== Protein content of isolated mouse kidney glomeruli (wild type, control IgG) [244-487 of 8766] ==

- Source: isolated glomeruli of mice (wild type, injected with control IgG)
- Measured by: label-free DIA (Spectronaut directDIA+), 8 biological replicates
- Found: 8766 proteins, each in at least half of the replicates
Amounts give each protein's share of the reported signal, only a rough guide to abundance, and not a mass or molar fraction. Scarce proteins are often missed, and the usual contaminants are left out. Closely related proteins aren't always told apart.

Eef1a2 (Elongation factor 1-alpha 2): 0.065%; Hnrnpm (Heterogeneous nuclear ribonucleoprotein M): 0.065%; Mapk15 (Mitogen-activated protein kinase 15): 0.065%; Txn (Thioredoxin): 0.065%; Tmpo (Lamina-associated polypeptide 2, isoforms alpha/zeta): 0.065%; Aif1l (Allograft inflammatory factor 1-like): 0.064%; Anxa1 (Annexin A1): 0.064%; Rpl35 (Large ribosomal subunit protein uL29): 0.064%.
Ddx5 (Probable ATP-dependent RNA helicase DDX5): 0.064%; Fhl3 (Four and a half LIM domains protein 3): 0.063%; Akr1a1 (Aldo-keto reductase family 1 member A1): 0.063%; Rpl17 (Large ribosomal subunit protein uL22): 0.063%; Prdx6 (Peroxiredoxin-6): 0.063%; Rps3a (Small ribosomal subunit protein eS1): 0.063%; Rps2 (Small ribosomal subunit protein uS5): 0.063%; Rpl10a (Large ribosomal subunit protein uL1): 0.063%.
Dpysl3 (Dihydropyrimidinase-related protein 3): 0.063%; Iqgap2 (Ras GTPase-activating-like protein IQGAP2): 0.062%; Acadm (Medium-chain specific acyl-CoA dehydrogenase, mitochondrial): 0.062%; Ap2b1 (AP-2 complex subunit beta): 0.062%; Srsf3 (Serine/arginine-rich splicing factor 3): 0.062%; Ehd2 (EH domain-containing protein 2): 0.062%; Iqgap1 (Ras GTPase-activating-like protein IQGAP1): 0.061%; Hspe1 (10 kDa heat shock protein, mitochondrial): 0.061%.
Rps6 (Small ribosomal subunit protein eS6): 0.06%; Tubb5 (Tubulin beta-5 chain): 0.06%; Rps13 (Small ribosomal subunit protein uS15): 0.06%; Rpl15 (Large ribosomal subunit protein eL15): 0.06%; Rtn4 (Reticulon-4): 0.06%; Slc44a2 (Choline transporter-like protein 2): 0.059%; Csrp1 (Cysteine and glycine-rich protein 1): 0.059%; Anxa6 (Annexin A6): 0.059%.
Coro1c (Coronin-1C): 0.059%; Adam10 (Disintegrin and metalloproteinase domain-containing protein 10): 0.058%; Ddx39b (Spliceosome RNA helicase Ddx39b): 0.058%; Anxa3 (Annexin A3): 0.058%; Arpc1a (Actin-related protein 2/3 complex subunit 1A): 0.058%; Arpc1b (Actin-related protein 2/3 complex subunit 1B): 0.058%; Hspa5 (Endoplasmic reticulum chaperone BiP): 0.057%; Hadha (Trifunctional enzyme subunit alpha, mitochondrial): 0.057%.
Aldob (Fructose-bisphosphate aldolase B): 0.057%; Vcp (Transitional endoplasmic reticulum ATPase): 0.056%; Rps8 (Small ribosomal subunit protein eS8): 0.056%; Fbl (rRNA 2'-O-methyltransferase fibrillarin): 0.056%; Ctsd (Cathepsin D): 0.056%; Magi2 (Membrane-associated guanylate kinase, WW and PDZ domain-containing protein 2): 0.056%; Tns3 (Tensin-3): 0.056%; Tpm3-rs7 (Tropomyosin 3, related sequence 7): 0.055%.
Rps19 (Small ribosomal subunit protein eS19): 0.055%; Septin11 (Septin-11): 0.055%; Septin7 (Septin-7): 0.055%; Rpl8 (Large ribosomal subunit protein uL2): 0.055%; Parva (Alpha-parvin): 0.055%; Tpm2 (Tropomyosin beta chain): 0.054%; Dync1h1 (Cytoplasmic dynein 1 heavy chain 1): 0.054%; Mecp2 (Methyl-CpG-binding protein 2): 0.054%.
Rpn1 (Dolichyl-diphosphooligosaccharide--protein glycosyltransferase subunit 1): 0.054%; Hbb-b2 (Hemoglobin subunit beta-2): 0.054%; Epb41l2 (Band 4.1-like protein 2): 0.054%; Rpl12 (Large ribosomal subunit protein uL11): 0.054%; Ehd1 (EH domain-containing protein 1): 0.054%; Cttn (Src substrate cortactin): 0.053%; Hmgb1 (High mobility group protein B1): 0.053%; Acy3 (N-acyl-aromatic-L-amino acid amidohydrolase (carboxylate-forming)): 0.053%.
Gsta4 (Glutathione S-transferase A4): 0.053%; C3 (Complement C3): 0.052%; Gdi2 (Rab GDP dissociation inhibitor beta): 0.052%; Rpl26 (Large ribosomal subunit protein uL24): 0.052%; Dnm2 (Dynamin-2): 0.052%; Vdac3 (Non-selective voltage-gated ion channel VDAC3): 0.052%; Ahnak (AHNAK nucleoprotein (desmoyokin)): 0.052%; Ephx1 (Epoxide hydrolase 1): 0.052%.
Ube2v1 (Ubiquitin-conjugating enzyme E2 variant 1): 0.051%; Map4 (Microtubule-associated protein 4): 0.051%; Itga1 (Integrin alpha-1): 0.051%; Myl6b (Myosin light chain 6B): 0.051%; Cox5a (Cytochrome c oxidase subunit 5A, mitochondrial): 0.051%; Kirrel1 (Kin of IRRE-like protein 1): 0.05%; Rpl22 (Large ribosomal subunit protein eL22): 0.05%; Eno1 (Alpha-enolase): 0.05%.
Fkbp1a (Peptidyl-prolyl cis-trans isomerase FKBP1A): 0.05%; Sntb2 (Beta-2-syntrophin): 0.05%; Dlst (Dihydrolipoyllysine-residue succinyltransferase component of 2-oxoglutarate dehydrogenase complex, mitochondrial): 0.05%; Srsf7 (Serine/arginine-rich splicing factor 7): 0.05%; Myo6 (Unconventional myosin-VI): 0.05%; Atp5pd (ATP synthase peripheral stalk subunit d, mitochondrial): 0.05%; Nono (Non-POU domain-containing octamer-binding protein): 0.05%; Aqp1 (Aquaporin-1): 0.05%.
Rps12 (Small ribosomal subunit protein eS12): 0.049%; Ogdh (2-oxoglutarate dehydrogenase complex component E1): 0.049%; Pdhb (Pyruvate dehydrogenase E1 component subunit beta, mitochondrial): 0.049%; Psma1 (Proteasome subunit alpha type-1): 0.049%; Taldo1 (Transaldolase): 0.049%; Capn2 (Calpain-2 catalytic subunit): 0.049%; Cr1l (Complement component receptor 1-like protein): 0.048%; Cd34 (Hematopoietic progenitor cell antigen CD34): 0.048%.
Rpl7a (Large ribosomal subunit protein eL8): 0.048%; Atp5pb (ATP synthase peripheral stalk subunit b, mitochondrial): 0.048%; Arhgdia (Rho GDP-dissociation inhibitor 1): 0.048%; Coro2b (Coronin-2B): 0.048%; Nid2 (Nidogen-2): 0.048%; Septin2 (Septin-2): 0.048%; Ap2m1 (AP-2 complex subunit mu): 0.047%; Eif4a1 (Eukaryotic initiation factor 4A-I): 0.047%.
Anxa4 (Annexin A4): 0.047%; Hspa12a (Heat shock 70 kDa protein 12A): 0.047%; Plpp1 (Phospholipid phosphatase 1): 0.047%; Ppib (Peptidyl-prolyl cis-trans isomerase B): 0.047%; Pgk1 (Phosphoglycerate kinase 1): 0.046%; Coro1b (Coronin-1B): 0.046%; Eef1d (Elongation factor 1-delta): 0.046%; Phb2 (Prohibitin-2): 0.046%.
Rps15a (Small ribosomal subunit protein uS8): 0.046%; Ppp1ca (Serine/threonine-protein phosphatase PP1-alpha catalytic subunit): 0.046%; Hk1 (Hexokinase-1): 0.046%; Rplp0 (Large ribosomal subunit protein uL10): 0.045%; Capns1 (Calpain small subunit 1): 0.045%; Serpinb6 (Serpin B6): 0.045%; Ggt5 (Glutathione hydrolase 5 proenzyme): 0.045%; Pura (Transcriptional activator protein Pur-alpha): 0.045%.
Anxa7 (Annexin A7): 0.045%; Atp2a2 (Sarcoplasmic/endoplasmic reticulum calcium ATPase 2): 0.045%; Rpl31 (Large ribosomal subunit protein eL31): 0.045%; Tubb2a (Tubulin beta-2A chain): 0.044%; Pecam1 (Platelet endothelial cell adhesion molecule): 0.044%; Cpm (Carboxypeptidase M): 0.044%; Aldh9a1 (4-trimethylaminobutyraldehyde dehydrogenase): 0.044%; Nnt (NAD(P) transhydrogenase, mitochondrial): 0.043%.
Anxa11 (Annexin A11): 0.043%; Rps11 (Small ribosomal subunit protein uS17): 0.043%; Rpl35a (Large ribosomal subunit protein eL33): 0.043%; Atp2a3 (Sarcoplasmic/endoplasmic reticulum calcium ATPase 3): 0.042%; Hspa12b (Heat shock 70 kDa protein 12B): 0.042%; Dld (Dihydrolipoyl dehydrogenase, mitochondrial): 0.042%; Rpl10 (Large ribosomal subunit protein uL16): 0.042%; Sfpq (Splicing factor, proline- and glutamine-rich): 0.042%.
Rpl34 (Large ribosomal subunit protein eL34): 0.041%; Dag1 (Dystroglycan 1): 0.041%; Hnrnpa1 (Heterogeneous nuclear ribonucleoprotein A1): 0.041%; Rtn3 (Reticulon-3): 0.041%; Actr2 (Actin-related protein 2): 0.041%; Zyx (Zyxin): 0.041%; Vps28 (Vacuolar protein sorting-associated protein 28 homolog): 0.041%; Ppp1cc (Serine/threonine-protein phosphatase PP1-gamma catalytic subunit): 0.041%.
Eml2 (Echinoderm microtubule-associated protein-like 2): 0.041%; Ldhb (L-lactate dehydrogenase B chain): 0.041%; Idh3a (Isocitrate dehydrogenase [NAD] subunit alpha, mitochondrial): 0.04%; Hnrnpul2 (Heterogeneous nuclear ribonucleoprotein U-like protein 2): 0.04%; Skida1 (SKI/DACH domain-containing protein 1): 0.04%, detected in 7 of 8; Atp5po (ATP synthase peripheral stalk subunit OSCP, mitochondrial): 0.04%; Got1 (Aspartate aminotransferase, cytoplasmic): 0.04%; Atp1b1 (Sodium/potassium-transporting ATPase subunit beta-1): 0.04%.
Atp5f1d (ATP synthase F(1) complex subunit delta, mitochondrial): 0.04%; Ndufv1 (NADH dehydrogenase [ubiquinone] flavoprotein 1, mitochondrial): 0.04%; Sdha (Succinate dehydrogenase [ubiquinone] flavoprotein subunit, mitochondrial): 0.04%; Clic4 (Chloride intracellular channel protein 4): 0.04%; Dlat (Dihydrolipoyllysine-residue acetyltransferase component of pyruvate dehydrogenase complex, mitochondrial): 0.04%; Lmnb2 (Lamin-B2): 0.04%; Slc25a3 (Solute carrier family 25 member 3): 0.039%; Arhgap1 (Rho GTPase-activating protein 1): 0.039%.
Thsd7a (Thrombospondin type-1 domain-containing protein 7A): 0.039%; Ddah2 (Putative hydrolase DDAH2): 0.039%; Myl9 (Myosin regulatory light polypeptide 9): 0.039%; Adh5 (Alcohol dehydrogenase class-3): 0.039%; Sdhb (Succinate dehydrogenase [ubiquinone] iron-sulfur subunit, mitochondrial): 0.039%; Ptms (Parathymosin): 0.039%; Cd2ap (CD2-associated protein): 0.039%; Acaa2 (3-ketoacyl-CoA thiolase, mitochondrial): 0.039%.
Vps35 (Vacuolar protein sorting-associated protein 35): 0.039%; Rps14 (Small ribosomal subunit protein uS11): 0.039%; Fbn1 (Fibrillin-1): 0.038%; Immt (MICOS complex subunit Mic60): 0.038%; Pebp1 (Phosphatidylethanolamine-binding protein 1): 0.038%; Arpc5l (Actin-related protein 2/3 complex subunit 5-like protein): 0.038%; Lmcd1 (LIM and cysteine-rich domains protein 1): 0.037%; Hnrnpf (Heterogeneous nuclear ribonucleoprotein F): 0.037%.
Psma4 (Proteasome subunit alpha type-4): 0.037%; Myh11 (Myosin-11): 0.037%; Cyb5r3 (NADH-cytochrome b5 reductase 3): 0.037%; Tufm (Elongation factor Tu, mitochondrial): 0.037%; Rabl3 (Rab-like protein 3): 0.037%; Ptges3 (Prostaglandin E synthase 3): 0.037%; Naalad2 (N-acetylated-alpha-linked acidic dipeptidase 2): 0.037%; Rap1b (Ras-related protein Rap-1b): 0.037%.
Gnb2 (Guanine nucleotide-binding protein G(I)/G(S)/G(T) subunit beta-2): 0.037%; Mtap (S-methyl-5'-thioadenosine phosphorylase): 0.036%; Hnrnpdl (Heterogeneous nuclear ribonucleoprotein D-like): 0.036%; Pgam1 (Phosphoglycerate mutase 1): 0.036%; Pdlim7 (PDZ and LIM domain protein 7): 0.036%; Dpysl4 (Dihydropyrimidinase-related protein 4): 0.036%; Hsp90aa1 (Heat shock protein HSP 90-alpha): 0.036%; Actr1b (Beta-centractin): 0.036%.
Rab14 (Ras-related protein Rab-14): 0.036%; Rpl11 (Large ribosomal subunit protein uL5): 0.036%; Cyfip1 (Cytoplasmic FMR1-interacting protein 1): 0.036%; Cnn2 (Calponin-2): 0.036%; B2m (Beta-2-microglobulin): 0.036%; Hnrnpc (Heterogeneous nuclear ribonucleoproteins C1/C2): 0.036%; Utrn (Utrophin): 0.035%; Cfh (Complement factor H): 0.035%.
Ppp2r1a (Serine/threonine-protein phosphatase 2A 65 kDa regulatory subunit A alpha isoform): 0.035%; Sypl1 (Synaptophysin-like protein 1): 0.035%; Pecr (Peroxisomal trans-2-enoyl-CoA reductase): 0.035%; Pcmtd2 (Protein-L-isoaspartate O-methyltransferase domain-containing protein 2): 0.035%; Gmfb (Glia maturation factor beta): 0.035%; Lta4h (Leukotriene A-4 hydrolase): 0.035%; Rpsa (Small ribosomal subunit protein uS2): 0.035%; Ap2a2 (AP-2 complex subunit alpha-2): 0.035%.
Fth1 (Ferritin heavy chain): 0.035%; Nherf1 (Na(+)/H(+) exchange regulatory cofactor NHE-RF1): 0.035%; Psma7 (Proteasome subunit alpha type-7): 0.035%; Rpl13a (Large ribosomal subunit protein uL13): 0.035%; Sorbs1 (Sorbin and SH3 domain-containing protein 1): 0.035%; Slco2a1 (Solute carrier organic anion transporter family member 2A1): 0.035%; Hnrnpl (Heterogeneous nuclear ribonucleoprotein L): 0.034%; Rhpn1 (Rhophilin-1): 0.034%.
Prkar2a (cAMP-dependent protein kinase type II-alpha regulatory subunit): 0.034%; Eef1b (Elongation factor 1-beta): 0.034%; Lin7c (Protein lin-7 homolog C): 0.034%; Ywhah (14-3-3 protein eta): 0.034%; Tanc2 (Protein TANC2): 0.034%; Rpl14 (Large ribosomal subunit protein eL14): 0.034%; Hyou1 (Hypoxia up-regulated protein 1): 0.034%; Atp2a1 (Sarcoplasmic/endoplasmic reticulum calcium ATPase 1): 0.034%.
Gpx1 (Glutathione peroxidase 1): 0.033%; Decr1 (2,4-dienoyl-CoA reductase [(3E)-enoyl-CoA-producing], mitochondrial): 0.033%; Cdc42 (Cell division control protein 42 homolog): 0.033%; Cycs (Cytochrome c, somatic): 0.033%; Glod4 (Glyoxalase domain-containing protein 4): 0.033%; Lmo7 (LIM domain only 7): 0.033%; Dek (Protein DEK): 0.032%; Ndufs1 (NADH-ubiquinone oxidoreductase 75 kDa subunit, mitochondrial): 0.032%.
Rpl36 (Large ribosomal subunit protein eL36): 0.032%; Rps10 (Small ribosomal subunit protein eS10): 0.032%; Hnrnph1 (Heterogeneous nuclear ribonucleoprotein H): 0.032%; Sucla2 (Succinate--CoA ligase [ADP-forming] subunit beta, mitochondrial): 0.032%; Dnm3 (Dynamin-3): 0.032%; Lamp1 (Lysosome-associated membrane glycoprotein 1): 0.032%; Cavin1 (Caveolae-associated protein 1): 0.032%; Esyt1 (Extended synaptotagmin-1): 0.032%.
Pygm (Glycogen phosphorylase, muscle form): 0.032%; Rab6b (Ras-related protein Rab-6B): 0.032%; H2-T23 (H-2 class I histocompatibility antigen, D-37 alpha chain): 0.032%; Cbr1 (Carbonyl reductase [NADPH] 1): 0.032%.